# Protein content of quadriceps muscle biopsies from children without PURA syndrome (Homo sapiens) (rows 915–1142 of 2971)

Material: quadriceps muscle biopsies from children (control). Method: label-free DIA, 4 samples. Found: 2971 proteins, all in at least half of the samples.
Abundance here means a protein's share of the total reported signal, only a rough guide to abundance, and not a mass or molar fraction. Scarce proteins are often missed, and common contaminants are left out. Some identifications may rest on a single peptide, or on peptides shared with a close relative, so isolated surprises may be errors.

Guanidino acid hydrolase, mitochondrial (AGMAT): 26 ppm; Peptide deformylase, mitochondrial (PDF): 26 ppm, detected in 3 of 4; Proline-rich protein 33 (PRR33): 26 ppm; 26S proteasome non-ATPase regulatory subunit 12 (PSMD12): 26 ppm; CD59 glycoprotein (CD59): 26 ppm; Translocator protein (TSPO): 26 ppm; Parathymosin (PTMS): 25 ppm, detected in 3 of 4; Myosin-binding protein H (MYBPH): 25 ppm; Serine/threonine-protein kinase SMG1 (SMG1): 25 ppm; Nexilin (NEXN): 25 ppm; Large ribosomal subunit protein uL14 (RPL23): 25 ppm; Vacuolar protein sorting-associated protein 35 (VPS35): 25 ppm; Copper homeostasis protein cutC homolog (CUTC): 25 ppm; Reticulocalbin-3 (RCN3): 25 ppm, detected in 2 of 4; Mannose-6-phosphate isomerase (MPI): 25 ppm; Small ribosomal subunit protein uS10 (RPS20): 25 ppm; UMP-CMP kinase (CMPK1): 25 ppm; Apolipoprotein A-IV (APOA4): 25 ppm; Thioredoxin domain-containing protein 17 (TXNDC17): 25 ppm; DDB1- and CUL4-associated factor 6 (DCAF6): 25 ppm; Phenylalanine--tRNA ligase beta subunit (FARSB): 25 ppm; Myosin-10 (MYH10): 25 ppm.
E3 ubiquitin-protein ligase RNF123 (RNF123): 25 ppm; Leucine-rich repeat-containing protein 39 (LRRC39): 24 ppm; Nesprin-2 (SYNE2): 24 ppm; Inosine-5'-monophosphate dehydrogenase 2 (IMPDH2): 24 ppm; Cytoplasmic dynein 1 heavy chain 1 (DYNC1H1): 24 ppm; Small ribosomal subunit protein uS17 (RPS11): 24 ppm; Small nuclear ribonucleoprotein Sm D3 (SNRPD3): 24 ppm; Peptidyl-prolyl cis-trans isomerase NIMA-interacting 1 (PIN1): 24 ppm; Bisphosphoglycerate mutase (BPGM): 24 ppm; Dystrobrevin alpha (DTNA): 24 ppm; Ras-related protein Rab-10 (RAB10): 24 ppm; Mitogen-activated protein kinase kinase kinase 20 (MAP3K20): 24 ppm; T-complex protein 1 subunit theta (CCT8): 24 ppm; Bcl-2-like protein 13 (BCL2L13): 24 ppm; Dynamin-1-like protein (DNM1L): 24 ppm; Small muscular protein (SMPX): 24 ppm; Proline-rich basic protein 1 (PROB1): 24 ppm; Ubiquitin thioesterase OTUB1 (OTUB1): 24 ppm; Nicotinamide phosphoribosyltransferase (NAMPT): 24 ppm; Branched-chain-amino-acid aminotransferase, mitochondrial (BCAT2): 24 ppm; Isocitrate dehydrogenase [NAD] subunit beta, mitochondrial (IDH3B): 24 ppm; HLA class I histocompatibility antigen, alpha chain F (HLA-F): 24 ppm.
Laminin subunit alpha-4 (LAMA4): 24 ppm; Septin-2 (SEPTIN2): 24 ppm; Collagen alpha-1(XVIII) chain (COL18A1): 24 ppm; Inter-alpha-trypsin inhibitor heavy chain H2 (ITIH2): 24 ppm; ADP-ribosylation factor-like protein 8A (ARL8A): 23 ppm; Rab GDP dissociation inhibitor alpha (GDI1): 23 ppm; Very-long-chain enoyl-CoA reductase (TECR): 23 ppm; Serine/arginine-rich splicing factor 1 (SRSF1): 23 ppm; Alpha-endosulfine (ENSA): 23 ppm; Actin-related protein 2 (ACTR2): 23 ppm; Small ribosomal subunit protein eS24 (RPS24): 23 ppm; Acidic leucine-rich nuclear phosphoprotein 32 family member B (ANP32B): 23 ppm; Polyadenylate-binding protein 4 (PABPC4): 23 ppm; Laforin (EPM2A): 23 ppm; Talin-1 (TLN1): 23 ppm; Dual specificity mitogen-activated protein kinase kinase 1 (MAP2K1): 23 ppm; RNA-binding protein FXR2 (FXR2): 23 ppm; Microtubule-associated protein tau (MAPT): 23 ppm; Histone H2A type 2-B (H2AC21): 23 ppm; Ras suppressor protein 1 (RSU1): 23 ppm; Cofilin-1 (CFL1): 23 ppm; Complement C1q subcomponent subunit C (C1QC): 23 ppm.
Tenascin-X (TNXB): 23 ppm; Immunoglobulin kappa variable 1-5 (IGKV1-5): 23 ppm; Pseudouridine-5'-phosphatase (PUDP): 23 ppm; Adapter SH3BGRL (SH3BGRL): 23 ppm; Glycerol-3-phosphate phosphatase (PGP): 23 ppm; X-ray repair cross-complementing protein 5 (XRCC5): 22 ppm; Arginine--tRNA ligase, cytoplasmic (RARS1): 22 ppm; GMP reductase 1 (GMPR): 22 ppm; Polyadenylate-binding protein 1 (PABPC1): 22 ppm; Eukaryotic initiation factor 4A-II (EIF4A2): 22 ppm; Eukaryotic translation initiation factor 2 subunit 2 (EIF2S2): 22 ppm; 26S proteasome non-ATPase regulatory subunit 11 (PSMD11): 22 ppm; Ceruloplasmin (CP): 22 ppm; Plasminogen receptor (KT) (PLGRKT): 22 ppm; Rho GDP-dissociation inhibitor 1 (ARHGDIA): 22 ppm; Tropomyosin alpha-4 chain (TPM4): 22 ppm; Coronin-6 (CORO6): 22 ppm; Fibulin-1 (FBLN1): 21 ppm; Ras-related protein Rab-21 (RAB21): 21 ppm; Isovaleryl-CoA dehydrogenase, mitochondrial (IVD): 21 ppm; Single-stranded DNA-binding protein, mitochondrial (SSBP1): 21 ppm; Eukaryotic translation initiation factor 4 gamma 1 (EIF4G1): 21 ppm.
Glucosidase 2 subunit beta (PRKCSH): 21 ppm; Ras GTPase-activating-like protein IQGAP1 (IQGAP1): 21 ppm; Immunoglobulin heavy variable 3-9 (IGHV3-9/IGHV3-43D): 21 ppm; Protein arginine N-methyltransferase 1 (PRMT1): 21 ppm; CXXC motif containing zinc binding protein (CZIB): 21 ppm; Transmembrane protein 65 (TMEM65): 21 ppm; Xaa-Pro dipeptidase (PEPD): 21 ppm; Nucleophosmin (NPM1): 21 ppm; Cytosolic 5'-nucleotidase 3A (NT5C3A): 21 ppm; Tropomodulin-3 (TMOD3): 21 ppm; COMM domain-containing protein 1 (COMMD1): 21 ppm, detected in 3 of 4; Histone H2A type 1 (H2AC11/H2AC7/H2AC20/…): 21 ppm; Apolipoprotein D (APOD): 21 ppm; Unconventional myosin-Ic (MYO1C): 21 ppm; Perilipin-3 (PLIN3): 21 ppm; AP-2 complex subunit mu (AP2M1): 21 ppm; NADH dehydrogenase [ubiquinone] 1 alpha subcomplex assembly factor 2 (NDUFAF2): 21 ppm, detected in 3 of 4; Importin subunit beta-1 (KPNB1): 21 ppm; LIM and calponin homology domains-containing protein 1 (LIMCH1): 21 ppm; Delta(24)-sterol reductase (DHCR24): 21 ppm; Inorganic pyrophosphatase 2, mitochondrial (PPA2): 21 ppm; Large ribosomal subunit protein eL30 (RPL30): 21 ppm.
T-complex protein 1 subunit zeta (CCT6A): 21 ppm; Prothymosin alpha (PTMA): 21 ppm; DnaJ homolog subfamily A member 2 (DNAJA2): 21 ppm; Synaptic vesicle membrane protein VAT-1 homolog (VAT1): 21 ppm; Dual specificity mitogen-activated protein kinase kinase 6 (MAP2K6): 20 ppm; Protein S100-A6 (S100A6): 20 ppm; 1-phosphatidylinositol 4,5-bisphosphate phosphodiesterase delta-4 (PLCD4): 20 ppm; Succinate-semialdehyde dehydrogenase, mitochondrial (ALDH5A1): 20 ppm; Acyl-coenzyme A thioesterase 9, mitochondrial (ACOT9): 20 ppm; Malignant T-cell-amplified sequence 1 (MCTS1): 20 ppm; Malectin (MLEC): 20 ppm; GTP-binding protein RAD (RRAD): 20 ppm; Large ribosomal subunit protein eL38 (RPL38): 20 ppm; Cytosol aminopeptidase (LAP3): 20 ppm; Poly [ADP-ribose] polymerase 1 (PARP1): 20 ppm; Protein AMBP (AMBP): 20 ppm; Protein S100-A10 (S100A10): 20 ppm; Caveolae-associated protein 2 (CAVIN2): 20 ppm; Fatty acid CoA ligase Acsl3 (ACSL3): 20 ppm; Methionine-R-sulfoxide reductase B3 (MSRB3): 20 ppm, detected in 3 of 4; Protein NipSnap homolog 3B (NIPSNAP3B): 20 ppm; Muscular LMNA-interacting protein (MLIP): 20 ppm.
Small ribosomal subunit protein eS7 (RPS7): 20 ppm; Proteasome adapter and scaffold protein ECM29 (ECPAS): 20 ppm; Catechol O-methyltransferase (COMT): 20 ppm; Protein phosphatase 1B (PPM1B): 19 ppm; Bleomycin hydrolase (BLMH): 19 ppm; Diphosphoinositol polyphosphate phosphohydrolase 1 (NUDT3): 19 ppm; Large ribosomal subunit protein eL21 (RPL21): 19 ppm; RNA-binding motif protein, X chromosome (RBMX): 19 ppm; Reactive oxygen species modulator 1 (ROMO1): 19 ppm; Protein Niban 1 (NIBAN1): 19 ppm; Chloride intracellular channel protein 1 (CLIC1): 19 ppm; Methylglutaconyl-CoA hydratase, mitochondrial (AUH): 19 ppm; Choline transporter-like protein 2 (SLC44A2): 19 ppm; Galactose mutarotase (GALM): 19 ppm; Delta-aminolevulinic acid dehydratase (ALAD): 19 ppm; Stomatin-like protein 2, mitochondrial (STOML2): 19 ppm; Serine/threonine-protein kinase OSR1 (OXSR1): 19 ppm; Aminoacylase-1 (ACY1): 19 ppm; Periaxin (PRX): 19 ppm, detected in 3 of 4; Peptidyl-prolyl cis-trans isomerase C (PPIC): 19 ppm, detected in 2 of 4; Adenylyl cyclase-associated protein 1 (CAP1): 19 ppm; Elongin-C (ELOC): 19 ppm.
Neutral alpha-glucosidase AB (GANAB): 19 ppm; Olfactomedin-like protein 1 (OLFML1): 19 ppm; Protein cornichon homolog 4 (CNIH4): 19 ppm; Bifunctional glutamate/proline--tRNA ligase (EPRS1): 19 ppm; 2-iminobutanoate/2-iminopropanoate deaminase (RIDA): 19 ppm; Zinc-alpha-2-glycoprotein (AZGP1): 19 ppm; Glutamine--tRNA ligase (QARS1): 19 ppm; Ubiquitin carboxyl-terminal hydrolase 14 (USP14): 19 ppm; Pigment epithelium-derived factor (SERPINF1): 19 ppm; Lon protease homolog, mitochondrial (LONP1): 19 ppm; Vacuolar protein sorting-associated protein 26A (VPS26A): 18 ppm; Clusterin (CLU): 18 ppm; RNA-splicing ligase RtcB homolog (RTCB): 18 ppm; Mitochondrial pyruvate carrier 2 (MPC2): 18 ppm; Lysosome-associated membrane glycoprotein 2 (LAMP2): 18 ppm; 26S proteasome non-ATPase regulatory subunit 13 (PSMD13): 18 ppm; BTB/POZ domain-containing protein KCTD12 (KCTD12): 18 ppm; Small ribosomal subunit protein uS12 (RPS23): 18 ppm; Methylmalonyl-CoA epimerase, mitochondrial (MCEE): 18 ppm; Double-strand break repair protein MRE11 (MRE11): 18 ppm, detected in 3 of 4; Dolichyl-diphosphooligosaccharide--protein glycosyltransferase subunit 2 (RPN2): 18 ppm; Heterogeneous nuclear ribonucleoprotein H3 (HNRNPH3): 18 ppm.
Centromere protein F (CENPF): 18 ppm; Casein kinase II subunit beta (CSNK2B): 18 ppm; Stromal interaction molecule 1 (STIM1): 18 ppm; Vesicle-fusing ATPase (NSF): 18 ppm; Myosin-14 (MYH14): 18 ppm; GTPase HRas (HRAS): 18 ppm, detected in 3 of 4; CCHC-type zinc finger nucleic acid binding protein (CNBP): 18 ppm; Vesicular integral-membrane protein VIP36 (LMAN2): 18 ppm; Large ribosomal subunit protein uL18 (RPL5): 18 ppm; 3-mercaptopyruvate sulfurtransferase (MPST): 18 ppm; CD63 antigen (CD63): 18 ppm; Sarcolemmal membrane-associated protein (SLMAP): 18 ppm; V-type proton ATPase subunit G 1 (ATP6V1G1): 18 ppm; Heat shock protein 75 kDa, mitochondrial (TRAP1): 18 ppm; Trimeric intracellular cation channel type B (TMEM38B): 18 ppm; Transmembrane emp24 domain-containing protein 9 (TMED9): 18 ppm; Lamina-associated polypeptide 2, isoforms beta/gamma (TMPO): 18 ppm; RNA-binding protein EWS (EWSR1): 18 ppm; Ras-related protein Ral-A (RALA): 18 ppm; Dystroglycan 1 (DAG1): 18 ppm; Heterogeneous nuclear ribonucleoprotein L (HNRNPL): 18 ppm; Cathepsin B (CTSB): 18 ppm.
T-complex protein 1 subunit epsilon (CCT5): 18 ppm; Heterogeneous nuclear ribonucleoprotein D-like (HNRNPDL): 17 ppm; Solute carrier family 2, facilitated glucose transporter member 1 (SLC2A1): 17 ppm; Succinate--CoA ligase [GDP-forming] subunit beta, mitochondrial (SUCLG2): 17 ppm; Adenosine 5'-monophosphoramidase HINT3 (HINT3): 17 ppm; Ankyrin-2 (ANK2): 17 ppm; Protein phosphatase 1A (PPM1A): 17 ppm; Tubulin polymerization-promoting protein family member 3 (TPPP3): 17 ppm; HLA class I histocompatibility antigen, A alpha chain (HLA-A): 17 ppm; MICOS complex subunit MIC10 (MICOS10): 17 ppm, detected in 3 of 4; Phenylalanine--tRNA ligase alpha subunit (FARSA): 17 ppm; Aflatoxin B1 aldehyde reductase member 2 (AKR7A2): 17 ppm; Hydroxymethylglutaryl-CoA lyase, mitochondrial (HMGCL): 17 ppm; Actin-related protein 2/3 complex subunit 3 (ARPC3): 17 ppm; Fascin (FSCN1): 17 ppm; COP9 signalosome complex subunit 3 (COPS3): 17 ppm; NADH-ubiquinone oxidoreductase chain 3 (MT-ND3): 17 ppm; NADH-ubiquinone oxidoreductase chain 5 (MT-ND5): 17 ppm; Ribosomal protein S6 kinase alpha-3 (RPS6KA3): 17 ppm; Heterogeneous nuclear ribonucleoprotein A3 (HNRNPA3): 17 ppm; Carnitine O-palmitoyltransferase 2, mitochondrial (CPT2): 17 ppm; ATPase GET3 (GET3): 17 ppm.
Very-long-chain (3R)-3-hydroxyacyl-CoA dehydratase 1 (HACD1): 17 ppm; Apolipoprotein C-III (APOC3): 17 ppm; Large ribosomal subunit protein eL14 (RPL14): 17 ppm; Nucleosome assembly protein 1-like 4 (NAP1L4): 17 ppm; Activator of 90 kDa heat shock protein ATPase homolog 1 (AHSA1): 17 ppm; Aspartyl/asparaginyl beta-hydroxylase (ASPH): 17 ppm; Complement factor H (CFH): 17 ppm; SUMO-conjugating enzyme UBC9 (UBE2I): 17 ppm.